Dehydrocholic acid

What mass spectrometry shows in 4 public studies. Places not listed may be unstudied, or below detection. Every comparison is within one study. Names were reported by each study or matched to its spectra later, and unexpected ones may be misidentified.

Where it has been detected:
* feces (Homo sapiens) | 2 studies
* xenograft tumor (Homo sapiens with Mus musculus) | 1 study
* blood serum (Homo sapiens) | 1 study
* feces (Mus musculus) | 1 study